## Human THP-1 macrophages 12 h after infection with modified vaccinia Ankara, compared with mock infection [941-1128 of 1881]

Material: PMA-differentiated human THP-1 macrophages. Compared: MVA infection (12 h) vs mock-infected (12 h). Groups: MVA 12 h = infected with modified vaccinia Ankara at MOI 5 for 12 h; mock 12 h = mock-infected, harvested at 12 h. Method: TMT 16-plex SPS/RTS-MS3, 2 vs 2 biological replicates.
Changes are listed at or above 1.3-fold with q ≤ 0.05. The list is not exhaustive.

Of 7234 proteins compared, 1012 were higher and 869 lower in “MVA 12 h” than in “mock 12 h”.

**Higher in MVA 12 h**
gene name	name	fold change	replicates agreeing	q
TRIO	Triple functional domain protein	1.5x	2/2	0.007
CENPH	Centromere protein H	1.5x	2/2	0.004
WDR48	WD repeat-containing protein 48	1.5x	2/2	0.004
AFF4	AF4/FMR2 family member 4	1.5x	2/2	0.003
LRRC8C	Volume-regulated anion channel subunit LRRC8C	1.5x	2/2	0.04
ACOX3	Peroxisomal acyl-coenzyme A oxidase 3	1.5x	2/2	0.003
CNPY2	Protein canopy homolog 2	1.5x	2/2	0.004
MBOAT2	Membrane-bound glycerophospholipid O-acyltransferase 2	1.5x	2/2	0.03
SDHA	Succinate dehydrogenase [ubiquinone] flavoprotein subunit, mitochondrial	1.5x	2/2	0.003
PMPCA	Mitochondrial-processing peptidase subunit alpha	1.5x	2/2	0.02
UQCC1	Ubiquinol-cytochrome c reductase complex assembly factor 1	1.5x	2/2	0.004
PTGR3	Prostaglandin reductase 3	1.5x	2/2	0.006
CPNE3	Copine-3	1.5x	2/2	0.008
SCO1	Protein SCO1 homolog, mitochondrial	1.5x	2/2	0.01
SEH1L	Nucleoporin SEH1	1.5x	2/2	0.002
NUBPL	Iron-sulfur cluster transfer protein NUBPL	1.5x	2/2	0.02
UBR1	E3 ubiquitin-protein ligase UBR1	1.5x	2/2	0.006
MRPL10	Large ribosomal subunit protein uL10m	1.5x	2/2	0.006
RAD50	DNA repair protein RAD50	1.5x	2/2	0.002
ALDH7A1	Alpha-aminoadipic semialdehyde dehydrogenase	1.5x	2/2	0.007
HIBADH	3-hydroxyisobutyrate dehydrogenase, mitochondrial	1.5x	2/2	0.004
PECAM1	Platelet endothelial cell adhesion molecule	1.5x	2/2	0.006
TIMM23B	Mitochondrial import inner membrane translocase subunit Tim23B	1.5x	2/2	0.008
FBXO6	F-box only protein 6	1.5x	2/2	0.04
ATAD3A	ATPase family AAA domain-containing protein 3A	1.5x	2/2	0.01
ATP11B	Phospholipid-transporting ATPase IF	1.5x	2/2	0.02
PLCD1	1-phosphatidylinositol 4,5-bisphosphate phosphodiesterase delta-1	1.5x	2/2	0.02
ATP5MF	ATP synthase F(0) complex subunit f, mitochondrial	1.5x	2/2	0.03
NUP107	Nuclear pore complex protein Nup107	1.5x	2/2	0.002
PTPRC	Receptor-type tyrosine-protein phosphatase C	1.5x	2/2	0.002
PDPR	Pyruvate dehydrogenase phosphatase regulatory subunit, mitochondrial	1.5x	2/2	0.003
SUPV3L1	ATP-dependent RNA helicase SUPV3L1, mitochondrial	1.5x	2/2	0.003
ACAD9	Complex I assembly factor ACAD9, mitochondrial	1.5x	2/2	0.008
TICAM2	TIR domain-containing adapter molecule 2	1.5x	2/2	0.007
NDUFAF1	Complex I intermediate-associated protein 30, mitochondrial	1.5x	2/2	0.005
DHODH	Dihydroorotate dehydrogenase (quinone), mitochondrial	1.5x	2/2	0.03
MIX23	Protein MIX23	1.5x	2/2	0.003
AKAP7	A-kinase anchor protein 7 isoform gamma	1.5x	2/2	0.02
MGME1	Mitochondrial genome maintenance exonuclease 1	1.5x	2/2	0.04
ERLIN2	Erlin-2	1.5x	2/2	0.004
GNAI2	Guanine nucleotide-binding protein G(i) subunit alpha-2	1.5x	2/2	0.003
ARID2	AT-rich interactive domain-containing protein 2	1.5x	2/2	0.01
DECR1	2,4-dienoyl-CoA reductase [(3E)-enoyl-CoA-producing], mitochondrial	1.5x	2/2	0.002
H2AC6	Histone H2A type 1-C	1.5x	2/2	0.01
MRPL45	Large ribosomal subunit protein mL45	1.5x	2/2	0.009
SSBP1	Single-stranded DNA-binding protein, mitochondrial	1.5x	2/2	0.005
TOMM6	Mitochondrial import receptor subunit TOM6 homolog	1.5x	2/2	0.02
CYBC1	Cytochrome b-245 chaperone 1	1.5x	2/2	0.008
PDIA5	Protein disulfide-isomerase A5	1.5x	2/2	0.006
MRPL12	Large ribosomal subunit protein bL12m	1.5x	2/2	0.01
ACADSB	Short/branched chain specific acyl-CoA dehydrogenase, mitochondrial	1.5x	2/2	0.005
PNPT1	Polyribonucleotide nucleotidyltransferase 1, mitochondrial	1.5x	2/2	0.003
TOR1A	Torsin-1A	1.5x	2/2	0.005
ACAD8	Isobutyryl-CoA dehydrogenase, mitochondrial	1.5x	2/2	0.01
ACOT4	Peroxisomal succinyl-coenzyme A thioesterase	1.5x	2/2	0.02
POLG2	DNA polymerase subunit gamma-2	1.5x	2/2	0.01
CD22	B-cell receptor CD22	1.5x	2/2	0.05
IL1RAP	Interleukin-1 receptor accessory protein	1.5x	2/2	0.007
DYSF	Dysferlin	1.5x	2/2	0.04
PDIA4	Protein disulfide-isomerase A4	1.5x	2/2	0.003
CPNE1	Copine-1	1.5x	2/2	0.005
SDR39U1	Epimerase family protein SDR39U1	1.5x	2/2	0.01
MACROH2A2	Core histone macro-H2A.2	1.4x	2/2	0.003
NDUFS7	NADH dehydrogenase [ubiquinone] iron-sulfur protein 7, mitochondrial	1.4x	2/2	0.03
HSD17B8	(3R)-3-hydroxyacyl-CoA dehydrogenase	1.4x	2/2	0.007
ITFG2	KICSTOR complex protein ITFG2	1.4x	2/2	0.02
UGGT1	UDP-glucose:glycoprotein glucosyltransferase 1	1.4x	2/2	0.003
SARS2	Serine--tRNA ligase, mitochondrial	1.4x	2/2	0.01
AGK	Acylglycerol kinase, mitochondrial	1.4x	2/2	0.003
KSR1	Kinase suppressor of Ras 1	1.4x	2/2	0.02
MRPS33	Small ribosomal subunit protein mS33	1.4x	2/2	0.02
OXSM	3-oxoacyl-[acyl-carrier-protein] synthase, mitochondrial	1.4x	2/2	0.007
RTN4IP1	NAD(P)H oxidoreductase RTN4IP1, mitochondrial	1.4x	2/2	0.03
FAM185A	Protein FAM185A	1.4x	2/2	0.01
NDUFA10	NADH dehydrogenase [ubiquinone] 1 alpha subcomplex subunit 10, mitochondrial	1.4x	2/2	0.01
MRPL30	Large ribosomal subunit protein uL30m	1.4x	2/2	0.04
THOC6	THO complex subunit 6	1.4x	2/2	0.003
MBD1	Methyl-CpG-binding domain protein 1	1.4x	2/2	0.007
PPA2	Inorganic pyrophosphatase 2, mitochondrial	1.4x	2/2	0.003
CPS1	Carbamoyl-phosphate synthase [ammonia], mitochondrial	1.4x	2/2	0.04
SMC6	Structural maintenance of chromosomes protein 6	1.4x	2/2	0.006
ACOT11	Acyl-coenzyme A thioesterase 11	1.4x	2/2	0.003
MDN1	Midasin	1.4x	2/2	0.006
COQ9	Ubiquinone biosynthesis protein COQ9, mitochondrial	1.4x	2/2	0.008
MRPL1	Large ribosomal subunit protein uL1m	1.4x	2/2	0.006
CABLES2	CDK5 and ABL1 enzyme substrate 2	1.4x	2/2	0.02
P4HB	Protein disulfide-isomerase	1.4x	2/2	0.009
AFG3L2	Mitochondrial inner membrane m-AAA protease component AFG3L2	1.4x	2/2	0.02
FKBP14	Peptidyl-prolyl cis-trans isomerase FKBP14	1.4x	2/2	0.01
MRPL46	Large ribosomal subunit protein mL46	1.4x	2/2	0.01
EDEM2	ER degradation-enhancing alpha-mannosidase-like protein 2	1.4x	2/2	0.003
MICOS10	MICOS complex subunit MIC10	1.4x	2/2	0.04
CALR	Calreticulin	1.4x	2/2	0.003
PEF1	Peflin	1.4x	2/2	0.01

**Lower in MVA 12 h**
gene name	name	fold change	replicates agreeing	q
CCDC82	Coiled-coil domain-containing protein 82	1.5x	2/2	0.01
SLC9A1	Sodium/hydrogen exchanger 1	1.5x	2/2	0.002
SIRT7	NAD-dependent protein deacetylase sirtuin-7	1.5x	2/2	0.009
NFYC	Nuclear transcription factor Y subunit gamma	1.5x	2/2	0.006
CUL7	Cullin-7	1.5x	2/2	0.02
EVI2A	Protein EVI2A	1.5x	2/2	0.01
ERCC1	DNA excision repair protein ERCC-1	1.5x	2/2	0.004
BAIAP2	BAR/IMD domain-containing adapter protein 2	1.5x	2/2	0.002
SIPA1L2	Signal-induced proliferation-associated 1-like protein 2	1.5x	2/2	0.01
NDST1	Bifunctional heparan sulfate N-deacetylase/N-sulfotransferase 1	1.5x	2/2	0.01
RBMS1	RNA-binding motif, single-stranded-interacting protein 1	1.5x	2/2	0.03
ERF	ETS domain-containing transcription factor ERF	1.5x	2/2	0.01
ARNT	Aryl hydrocarbon receptor nuclear translocator	1.5x	2/2	0.02
YAP1	Transcriptional coactivator YAP1	1.5x	2/2	0.02
CDK5RAP2	CDK5 regulatory subunit-associated protein 2	1.5x	2/2	0.008
FUCA2	Plasma alpha-L-fucosidase	1.5x	2/2	0.007
CNBP	CCHC-type zinc finger nucleic acid binding protein	1.5x	2/2	0.05
GPR108	Protein GPR108	1.5x	2/2	0.02
CDC34	Ubiquitin-conjugating enzyme E2 R1	1.5x	2/2	0.004
NUCB1	Nucleobindin-1	1.5x	2/2	0.01
REXO1	RNA exonuclease 1 homolog	1.5x	2/2	0.01
LIAT1	Protein LIAT1	1.5x	2/2	0.007
UBE2A	Ubiquitin-conjugating enzyme E2 A	1.5x	2/2	0.01
GFPT2	Glutamine--fructose-6-phosphate aminotransferase [isomerizing] 2	1.5x	2/2	0.03
RYBP	RING1 and YY1-binding protein	1.5x	2/2	0.01
RPP25L	Ribonuclease P protein subunit p25-like protein	1.5x	2/2	0.03
EHD1	EH domain-containing protein 1	1.5x	2/2	0.01
ZNF574	Zinc finger protein 574	1.5x	2/2	0.05
RNF169	E3 ubiquitin-protein ligase RNF169	1.5x	2/2	0.05
BRPF3	Bromodomain and PHD finger-containing protein 3	1.5x	2/2	0.01
C3orf38	Uncharacterized protein C3orf38	1.5x	2/2	0.01
BAG6	Large proline-rich protein BAG6	1.5x	2/2	0.003
PDLIM2	PDZ and LIM domain protein 2	1.5x	2/2	0.04
MORF4L2	Mortality factor 4-like protein 2	1.5x	2/2	0.01
STING1	Stimulator of interferon genes protein	1.5x	2/2	0.01
PHF23	PHD finger protein 23	1.5x	2/2	0.01
KDM4B	Lysine-specific demethylase 4B	1.5x	2/2	0.006
GON4L	GON-4-like protein	1.5x	2/2	0.004
TPP1	Tripeptidyl-peptidase 1	1.5x	2/2	0.01
SDCCAG8	Serologically defined colon cancer antigen 8	1.5x	2/2	0.007
CDC73	Parafibromin	1.5x	2/2	0.003
MGAT4A	Alpha-1,3-mannosyl-glycoprotein 4-beta-N-acetylglucosaminyltransferase A	1.5x	2/2	0.02
TRIM11	E3 ubiquitin-protein ligase TRIM11	1.5x	2/2	0.01
PRPH	Peripherin	1.5x	2/2	0.007
IVNS1ABP	Influenza virus NS1A-binding protein	1.5x	2/2	0.003
SH3BP5L	SH3 domain-binding protein 5-like	1.5x	2/2	0.02
LYZ	Lysozyme C	1.5x	2/2	0.05
ZNF593	Zinc finger protein 593	1.5x	2/2	0.007
DCAF13	DDB1- and CUL4-associated factor 13	1.5x	2/2	0.007
SAR1B	Small COPII coat GTPase SAR1B	1.5x	2/2	0.006
RRAD	GTP-binding protein RAD	1.5x	2/2	0.01
TIMM17A	Mitochondrial import inner membrane translocase subunit Tim17-A	1.5x	2/2	0.02
ZFP36L1	mRNA decay activator protein ZFP36L1	1.5x	2/2	0.01
NSA2	Ribosome biogenesis protein NSA2 homolog	1.5x	2/2	0.004
BYSL	Bystin	1.5x	2/2	0.009
TACC3	Transforming acidic coiled-coil-containing protein 3	1.5x	2/2	0.05
PWWP2A	PWWP domain-containing protein 2A	1.5x	2/2	0.01
PDCD2	Programmed cell death protein 2	1.5x	2/2	0.02
USF1	Upstream stimulatory factor 1	1.5x	2/2	0.02
UBN1	Ubinuclein-1	1.5x	2/2	0.01
GLRX5	Glutaredoxin-related protein 5, mitochondrial	1.5x	2/2	0.04
FNDC3B	Fibronectin type III domain-containing protein 3B	1.5x	2/2	0.004
NLRC5	Protein NLRC5	1.5x	2/2	0.02
MED25	Mediator of RNA polymerase II transcription subunit 25	1.5x	2/2	0.02
RNF114	E3 ubiquitin-protein ligase RNF114	1.5x	2/2	0.02
CYTH2	Cytohesin-2	1.5x	2/2	0.01
ZNF684	Zinc finger protein 684	1.5x	2/2	0.02
SNCB	Beta-synuclein	1.5x	2/2	0.02
SMIM19	Small integral membrane protein 19	1.5x	2/2	0.02
POLDIP3	Polymerase delta-interacting protein 3	1.5x	2/2	0.006
SNAPC1	snRNA-activating protein complex subunit 1	1.5x	2/2	0.01
KPNA2	Importin subunit alpha-1	1.5x	2/2	0.01
DCUN1D4	DCN1-like protein 4	1.5x	2/2	0.009
CEP63	Centrosomal protein of 63 kDa	1.5x	2/2	0.008
YJU2B	Probable splicing factor YJU2B	1.5x	2/2	0.01
SHB	SH2 domain-containing adapter protein B	1.5x	2/2	0.02
OFD1	Centriole and centriolar satellite protein OFD1	1.5x	2/2	0.006
MIF4GD	MIF4G domain-containing protein	1.5x	2/2	0.009
CGAS	Cyclic GMP-AMP synthase	1.5x	2/2	0.01
BCAR1	Breast cancer anti-estrogen resistance protein 1	1.5x	2/2	0.006
RNF220	E3 ubiquitin-protein ligase RNF220	1.5x	2/2	0.03
SZRD1	SUZ RNA-binding domain-containing	1.5x	2/2	0.01
FTH1	Ferritin heavy chain	1.5x	2/2	0.01
TAF11	Transcription initiation factor TFIID subunit 11	1.5x	2/2	0.04
PPIL2	RING-type E3 ubiquitin-protein ligase PPIL2	1.5x	2/2	0.006
CCDC9	Coiled-coil domain-containing protein 9	1.5x	2/2	0.01
SMOX	Spermine oxidase	1.5x	2/2	0.01
CHAF1A	Chromatin assembly factor 1 subunit A	1.5x	2/2	0.05
SNAP29	Synaptosomal-associated protein 29	1.5x	2/2	0.003
SESN1	Sestrin-1	1.5x	2/2	0.02
DLG5	Disks large homolog 5	1.5x	2/2	0.01
IKBKE	Inhibitor of nuclear factor kappa-B kinase subunit epsilon	1.4x	2/2	0.009
PPP1R18	Phostensin	1.4x	2/2	0.004
UBXN6	UBX domain-containing protein 6	1.4x	2/2	0.005